**YBR238C (RNA-binding protein RMD9-like, mitochondrial) in Saccharomyces cerevisiae**

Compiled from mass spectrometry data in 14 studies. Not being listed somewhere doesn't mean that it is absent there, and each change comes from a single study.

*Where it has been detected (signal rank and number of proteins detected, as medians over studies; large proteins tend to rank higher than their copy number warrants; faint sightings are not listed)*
cultured cells [no. 2400 of 4000 (8 studies, middle half 2100 to 2700)]

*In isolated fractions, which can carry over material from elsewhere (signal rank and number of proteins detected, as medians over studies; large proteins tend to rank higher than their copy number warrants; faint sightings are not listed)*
cultured cells, chromatin [no. 570 of 4600 (1 study)]

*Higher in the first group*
42 °C for 30 min vs 25 °C, Hsf1-depleted Msn2/4-deleted cells [Saccharomyces cerevisiae anchor-away strain cells]: 3-fold (n=3)
30 min recovery vs YPE growth, wild type [Saccharomyces cerevisiae cells]: 2.8-fold (n=3)
2 h recovery vs YPE growth, wild type [Saccharomyces cerevisiae cells]: 4.3-fold (n=3)
2 ug/ml tunicamycin (3 h) vs untreated [whole-cell homogenate of Saccharomyces cerevisiae (strain SSY122) cells grown in SCD medium]: quantified only in tunicamycin (n=3)

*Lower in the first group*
tunicamycin (4 h) vs untreated [wild-type Saccharomyces cerevisiae cells grown in SCD medium]: quantified only in WT untreated (n=4)
tunicamycin (4 h) vs untreated, in rpn4 deletion cells [wild-type Saccharomyces cerevisiae cells grown in SCD medium]: quantified only in rpn4 untreated (n=4)
Zeocin vs untreated, in wild-type cells [chromatin fraction of alpha-factor G1-arrested Saccharomyces cerevisiae cells]: 1.3-fold (n=3)
desiccated and rehydrated soluble fraction vs total lysate [clarified lysate of Saccharomyces cerevisiae BY4742 cells from log-phase culture]: 1.8-fold (n=3)